Title: Homo sapiens Diphosphoinositol polyphosphate phosphohydrolase 3-beta (NUDT11)

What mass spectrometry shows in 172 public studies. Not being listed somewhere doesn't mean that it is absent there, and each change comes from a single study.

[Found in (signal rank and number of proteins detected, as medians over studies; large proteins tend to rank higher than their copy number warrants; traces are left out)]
• induced neurons  rank 1100 of 8700 (2 studies, 1000 to 1100)
• SU-DIPGXIII cells  rank 720 of 2600 (1 study)
• hESC-derived organoids  rank 1300 of 7200 (1 study)
• A2780 cells  rank 1300 of 7300 (1 study)
• neural stem cell spheroids  rank 820 of 2600 (1 study)
• occipital cortex  rank 1100 of 3800 (1 study)
• NT2-D1 cells  rank 1300 of 5000 (1 study)
• frontal cortex  rank 1300 of 5300 (2 studies, 1200 to 1400)
• iPSC-derived cardiac cells  rank 1500 of 6800 (1 study)
• LUHMES cells  rank 1300 of 4700 (2 studies, 970 to 1700)
• stem cell-derived islets  rank 1400 of 4700 (1 study)
• SK-N-BE(2)-C cells  rank 1400 of 4700 (1 study)
• IMR-90 cells  rank 1800 of 7500 (1 study)
• telencephalic organoids  rank 1600 of 5900 (1 study)
• iPSC-derived dopaminergic neurons  rank 2000 of 8800 (1 study)
• Ewing sarcoma xenograft tumors (Homo sapiens with Mus musculus)  rank 1600 of 5600 (1 study)
• iPSC-derived midbrain progenitor cells  rank 1800 of 6700 (1 study)
• H9 embryonic stem cells  rank 1500 of 4600 (1 study)
• pluripotent stem cells  rank 1700 of 5600 (1 study)
• cerebral organoids  rank 1800 of 6500 (6 studies, 1700 to 2800)
• SK-N-BE(2) cells (Homo sapiens with Human alphaherpesvirus 3)  rank 1700 of 5600 (1 study)
• ChiPS4 cells  rank 1400 of 3900 (1 study)
• HAP1 cells  rank 2000 of 7400 (4 studies, 1200 to 2700)
• stem cell-derived cerebral organoids  rank 1800 of 5600 (1 study)
• brain organoids (Homo sapiens with Oropouche virus)  rank 1800 of 5200 (1 study)
• MRC-5 cells  rank 1900 of 5900 (1 study)
• SK-N-BE(2) cells  rank 1900 of 5600 (1 study)
• hepatic progenitor cells  rank 1500 of 3400 (1 study)
• HEK293 cells  rank 2300 of 7500 (17 studies, middle half 2000 to 3100)
• blastocyst  rank 2000 of 5800 (1 study)
• MRC-5 cells (Homo sapiens with Simian adenovirus Y25 with Severe acute respiratory syndrome coronavirus 2)  rank 2000 of 5900 (1 study)
• A673 cells  rank 2200 of 6300 (1 study)
• neurons  rank 2100 of 5800 (1 study)
• embryonic stem cells  rank 2600 of 9000 (3 studies, 2100 to 3900)
• double-positive cells  rank 2100 of 5800 (1 study)
• NALM-6 cells  rank 2500 of 8100 (1 study)
• iPSC-derived astrocytes (Homo sapiens with JC polyomavirus)  rank 2400 of 7600 (1 study)
• hippocampal graft (Homo sapiens with Mus musculus)  rank 2400 of 7600 (1 study)
• BE(2)-C cells  rank 2100 of 5400 (2 studies, 1600 to 2500)
• MAST109 cells  rank 2600 of 8700 (1 study)
• iPSC-derived midbrain dopaminergic neurons  rank 2300 of 6800 (2 studies, 410 to 4200)
• induced pluripotent stem cells  rank 2500 of 7800 (13 studies, middle half 1300 to 3600)
• differentiated neural progenitor cells  rank 2200 of 5900 (1 study)
• Mast97 cells  rank 2700 of 8700 (1 study)
• hepatocyte-like cells  rank 1700 of 3300 (1 study)
• U2OS cells  rank 2500 of 7600 (7 studies, 1200 to 4300)
• middle temporal gyrus  rank 1700 of 3200 (1 study)
• prefrontal cortex  rank 2800 of 8500 (1 study)
• MOLT-4 cells  rank 2100 of 5000 (1 study)
• neural stem cells  rank 2800 of 8400 (2 studies, 1800 to 3700)
• neural progenitor cells  rank 2600 of 7300 (3 studies, 820 to 3500)
• NLF cells  rank 1900 of 3600 (1 study)
• brain  rank 2000 of 3800 (1 study)
• Panc-1 cells  rank 2700 of 7200 (4 studies, 1900 to 3100)
• iPSC-derived cardiomyocytes  rank 3100 of 8800 (2 studies, 2000 to 4100)
• KBM-7 cells  rank 2900 of 7500 (1 study)
• SEM cells  rank 3000 of 8100 (1 study)
• Huh7 xenograft tumor (Homo sapiens with Mus musculus)  rank 2200 of 4400 (1 study)
• pheochromocytoma cells  rank 2000 of 3600 (1 study)
• KCNR cells  rank 3200 of 8700 (1 study)
• HEK293T cells  rank 2600 of 5700 (18 studies, middle half 1900 to 3000)
• embryoid bodies  rank 2900 of 7200 (1 study)
• cortical organoids  rank 2400 of 4900 (4 studies, 1900 to 3400)
• sensorimotor cortex  rank 2000 of 3200 (1 study)
• iPSC-derived neurons  rank 2900 of 6100 (2 studies, 2300 to 3500)
• hippocampus  rank 2600 of 4800 (1 study)
• ES-2 cells  rank 2600 of 4800 (1 study)
• pancreatic cancer cells  rank 3000 of 6300 (1 study)
• Jurkat cells  rank 3100 of 6700 (6 studies, 1200 to 4100)
• 2-cell embryo  rank 3000 of 6100 (1 study)
• T-ALL cells  rank 3400 of 7500 (1 study)
• midbrain organoids  rank 3200 of 6300 (1 study)
• bronchial epithelial cells  rank 3100 of 5500 (1 study)
• QBI-293 cells  rank 3500 of 7000 (1 study)
• cerebral cortex  rank 3200 of 5600 (1 study)
• temporal cortex  rank 3100 of 5300 (1 study)
• SH-SY5Y cells  rank 3800 of 7500 (9 studies, middle half 3300 to 4200)
• HaCaT cells  rank 4000 of 8400 (1 study)
• U-87 MG cells  rank 3800 of 7400 (1 study)
• GAMG cells  rank 3800 of 7400 (1 study)
• bronchial epithelial cells (Homo sapiens with Severe acute respiratory syndrome coronavirus 2)  rank 3300 of 5400 (1 study)
• kidney tubular epithelial cells  rank 4400 of 9200 (1 study)
• OPM-2 cells  rank 4200 of 8100 (1 study)
• SUM159PT cells  rank 3700 of 6400 (1 study)
• MCF7 cells  rank 4200 of 8300 (1 study)
• SNU-423 cells  rank 3800 of 6600 (1 study)
• medulloblastoma tumor  rank 4300 of 8300 (1 study)
• bronchial epithelial cells (Homo sapiens with Severe acute respiratory syndrome-related coronavirus)  rank 3500 of 5400 (1 study)
• PC-3 cells  rank 4100 of 7500 (1 study)
• A549 cells  rank 4400 of 7700 (4 studies, 3600 to 6600)
• medulloblastoma  rank 4400 of 7700 (2 studies, 4200 to 4700)
• RKO cells  rank 4300 of 7200 (2 studies, 3800 to 4800)
• glioma stem cells  rank 4800 of 8500 (2 studies, 4700 to 4800)
• breast  rank 4500 of 7300 (1 study)
• HT-29 cells  rank 4300 of 6800 (1 study)
• lentoid bodies  rank 4900 of 8700 (1 study)
• foreskin fibroblasts  rank 4600 of 7200 (1 study)
• mesenchymal stem cells  rank 4800 of 7500 (1 study)
• fibroblasts  rank 4900 of 7300 (1 study)
• fibroblasts (Homo sapiens with Murine respirovirus)  rank 4900 of 7300 (1 study)
• Flp-In 293 cells  rank 5300 of 7700 (1 study)
• iPSC-derived neuronal cells  rank 5300 of 7600 (1 study)
• MIA PaCa-2 cells  rank 5700 of 8600 (1 study)
• PSN1 cells  rank 5800 of 8900 (1 study)

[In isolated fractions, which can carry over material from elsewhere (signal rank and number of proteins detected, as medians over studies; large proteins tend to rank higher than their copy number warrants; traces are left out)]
• IMR-90 cells, soluble fraction  rank 840 of 7100 (1 study)

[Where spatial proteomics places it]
• cytosol  U2OS cells, HEK293 cells, iNeurons

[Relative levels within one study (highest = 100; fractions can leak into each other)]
• HCC1599 cells 100, BT-549 cells 45, SUM185PE cells 42, HCC2157 cells 14, down to MDA-MB-468 cells 11
• embryoid bodies 100, induced pluripotent stem cells 74, foreskin fibroblasts 52
• induced pluripotent stem cells 100, HT-29 cells 25, RKO cells 20
• embryonic stem cells 100, foreskin fibroblasts 48, embryoid bodies 46
• NALM-6 cells 100, PF-382 cells 83, 697 cells 78, 380 cells 76, down to COG-LL-332h cells 12
• U2OS cells 100, HEK293 cells 30, Jurkat cells 29, GAMG cells 3, down to A549 cells 1
• fractions of neural stem cells: cytosol 100, whole 92, nucleus 26

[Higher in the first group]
• day 70 vs day 0 of differentiation [human cerebral organoids derived from stem cells]: 1.4-fold (n=4)
• day 120 vs day 0 of differentiation [human cerebral organoids derived from stem cells]: 1.3-fold (n=4)
• cortical organoids (IDMA medium) vs undifferentiated iPSCs [10-week cortical organoids differentiated from human induced pluripotent stem cells vs human induced pluripotent stem cells (UCLiOO017-A-1 line)]: 3-fold (n=3)
• cortical organoids (BrainPhys medium) vs undifferentiated iPSCs [10-week cortical organoids differentiated from human induced pluripotent stem cells vs human induced pluripotent stem cells (UCLiOO017-A-1 line)]: 2.6-fold (n=3)
• embryoid bodies vs iPSCs [embryoid bodies differentiated from human hi12 iPSCs vs human hi12 induced pluripotent stem cells]: 1.3-fold (n=3)
• 5 µM FRB44 vs untreated [patient-derived GNS166 glioma stem cells cultured as adherent neural stem cell cultures]: 2-fold (n=4)
• 5 µM FRB56 vs untreated [patient-derived GNS166 glioma stem cells cultured as adherent neural stem cell cultures]: 1.9-fold (n=4)
• IFNγ vs untreated [human HAP1 wild-type cells]: 1.6-fold (n=3)
• MG132 vs DMSO in cysteine-free medium [human HEK293T cells]: 1.6-fold (n=4)
• HNF4A DNA-binding domain deletion vs wild type, at day 9 [hepatic progenitor cells (day 9 of differentiation) derived from human embryonic stem cells]: 2-fold (n=4)
• HNF4A DNA-binding domain deletion vs wild type, at day 16 [immature hepatocytes (day 16 of differentiation) derived from human embryonic stem cells]: 1.8-fold (n=4)
• Inflachromene (5 days) vs untreated [proliferative early-passage human IMR90 lung fibroblasts]: 1.5-fold (n=3)
• day 14 of neuronal induction vs undifferentiated iPSCs [human iPSC-derived cells carrying doxycycline-inducible NGN2, cultured feeder-free]: 1.6-fold (n=3)
• iPSC 201B7 vs parental dermal fibroblasts [human induced pluripotent stem cells 201B7 vs human dermal fibroblasts HDF1388 in culture]: 2.4-fold (n=3)
• passage 0 vs day 17 of differentiation [human induced pluripotent stem cells differentiated into keratinocytes in culture]: 4.2-fold (n=5)
• day 10 of neuronal differentiation vs undifferentiated iPSCs [human KOLF2.1J iPSCs differentiated into neurons in culture]: 1.9-fold (n=5)
• day 14 of neuronal differentiation vs undifferentiated iPSCs [human KOLF2.1J iPSCs differentiated into neurons in culture]: 1.9-fold (n=5)
• day 21 of neuronal differentiation vs undifferentiated iPSCs [human KOLF2.1J iPSCs differentiated into neurons in culture]: 1.8-fold (n=5)
• day 4 of differentiation vs day 0 iPSCs [human Ff-I01 iPSCs differentiated into hepatocyte-like cells in 2D culture]: 1.8-fold (n=2)
• day 7 of differentiation vs day 0 iPSCs [human Ff-I01 iPSCs differentiated into hepatocyte-like cells in 2D culture]: 1.4-fold (n=3)
• erdafitinib-resistant vs parental [human JMSU1 bladder cancer cells]: quantified only in resistant (n=3)
• squamous cell carcinoma vs adenocarcinoma [early-stage non-small cell lung cancer tumours]: 2.4-fold (n=32)
• day 21 neural stem cells vs day 0 iPSCs [3D neural stem cell spheroids derived from human SBAD2 iPSCs by neural induction vs human SBAD2 induced pluripotent stem cells]: 2-fold (n=5)
• 10 µM TBBPA vs DMSO (8 days) [in vitro differentiated human SGBS adipocytes]: 1.5-fold (n=4)
• differentiated vs undifferentiated, wild type [human SH-SY5Y neuroblastoma cells]: 1.6-fold (n=3)
• 8 days vs 0 min of differentiation [human pluripotent stem cells differentiating into cerebral organoids]: 1.4-fold (n=4)

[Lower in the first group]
• TGS1 knockdown vs control shRNA [human acute myeloid leukaemia cells]: 1.6-fold (n=3)
• omipalisib vs DMSO [CT5-3hTERT cancer-associated fibroblast spheroids]: 1.5-fold (n=3)
• embryoid body differentiation vs undifferentiated stem cells [embryoid bodies differentiated from human HS980 embryonic stem cells vs human HS980 embryonic stem cells]: 2.1-fold (n=3)
• induced hepatocytes vs iPSCs, both control [induced hepatocytes differentiated from human iPSCs in culture vs human induced pluripotent stem cells]: quantified only in iPSC control (n=5)
• day 17 of differentiation vs day 0 [human induced pluripotent stem cells differentiated into keratinocytes in culture]: 12-fold (n=5)
• day 9 of differentiation vs day 0 iPSCs [human Ff-I01 iPSCs differentiated into hepatocyte-like cells in 2D culture]: 1.4-fold (n=3)
• day 11 of differentiation vs day 0 iPSCs [human Ff-I01 iPSCs differentiated into hepatocyte-like cells in 2D culture]: 2.5-fold (n=3)
• day 13 of differentiation vs day 0 iPSCs [human Ff-I01 iPSCs differentiated into hepatocyte-like cells in 2D culture]: 3.6-fold (n=3)
• day 17 of differentiation vs day 0 iPSCs [human Ff-I01 iPSCs differentiated into hepatocyte-like cells in 2D culture]: 8.3-fold (n=2)
• day 21 of differentiation vs day 0 iPSCs [human Ff-I01 iPSCs differentiated into hepatocyte-like cells in 2D culture]: 7-fold (n=3)
• IFN-γ (48 h) vs no IFN-γ, both with PTP4A1 siRNA [human NCI-H1944 lung adenocarcinoma cells]: 1.4-fold (n=3)
• day 59 duct-like organoids vs day 13 pancreatic progenitors [pancreatic cells differentiated in vitro from human embryonic stem cell line HUES8]: 2.2-fold (n=3)
• day 18 vs day 0 of neuronal induction, 2D culture [human ReNcell neural stem cells differentiated into neurons]: 1.7-fold (n=2)
• 10 µM TCBPS vs DMSO (8 days) [in vitro differentiated human SGBS adipocytes]: 1.9-fold (n=4)
• FB23-2 (8 µM, 24 h) vs DMSO [patient-derived SU-DIPGXIII diffuse midline glioma cells]: 3.1-fold (n=3)

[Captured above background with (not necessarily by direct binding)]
• K57A-Rlig1 pull-down vs bead control, menadione-treated cells [pull-downs with recombinant K57A-Rlig1 from lysates of human HEK293 Rlig1-knockout cells vs pull-downs with beads alone from lysates of human HEK293 Rlig1-knockout cells]: 3-fold (n=3)
• ZDHHC7(L57G) vs wild-type ZDHHC7, both labelled with 20-Bz probe [probe-labelled, click-enriched proteins from human HEK293T cells overexpressing ZDHHC7]: 3.1-fold (n=4)
• Flag-p62 pull-down vs empty vector pull-down [anti-Flag pull-downs from human HEK293T cells]: quantified only in Flag-p62 (n=3)
• surface-biotinylated capture vs control capture, hypoxia [streptavidin pull-downs from patient-derived glioblastoma culture U3017MG]: quantified only in Surface hypoxia (n=3)
• endocytosed biotinylated capture vs control capture, hypoxia [streptavidin pull-downs from patient-derived glioblastoma culture U3017MG]: quantified only in Endocytosed hypoxia (n=3)
• GFP-VPS4a pull-down vs GFP control pull-down [anti-GFP pull-downs from human U2OS cells]: 34-fold (n=3)

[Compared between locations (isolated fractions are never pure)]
• fibroblasts vs iPSCs [Homo sapiens]: 1.4-fold lower (n=3)
• foreskin fibroblasts vs H9 embryonic stem cells [Homo sapiens]: 1.5-fold lower (n=3)
• foreskin fibroblasts vs HS980 embryonic stem cells [Homo sapiens]: 1.9-fold lower (n=3)
• HT-29 cells vs iPSCs [Homo sapiens]: 3.8-fold lower (n=3)
• hiPS cells vs HEK293 cells, both carrying inducible KRAB-dCas9 [Homo sapiens]: 3-fold higher (n=3)
• nucleus vs whole cell input [human neural stem cells]: 2.9-fold lower (n=4)
• nucleus vs cytosol [human neural stem cells]: 3.6-fold lower (n=4)
• RKO cells vs iPSCs [Homo sapiens]: 4.9-fold lower (n=3)

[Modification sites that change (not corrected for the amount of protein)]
• K121 acetylation (Q96G61): HDAC3 knockout with catalytically inactive HDAC3 vs wild type [human HAP1 cells]: 1.4-fold lower (n=3)
• K133 acetylation (Q96G61): HDAC3 knockout with catalytically inactive HDAC3 vs wild type [human HAP1 cells]: 1.9-fold lower (n=3)
• K142 acetylation (Q96G61): HDAC3 knockout with catalytically inactive HDAC3 vs wild type [human HAP1 cells]: 1.4-fold lower (n=3)
• K17 acetylation (Q96G61): HDAC3 knockout with catalytically inactive HDAC3 vs wild type [human HAP1 cells]: 1.9-fold lower (n=3)
• S162 phosphorylation (Q96G61): 8 days vs 0 min of differentiation [human pluripotent stem cells differentiating into cerebral organoids]: 1.5-fold higher (n=4)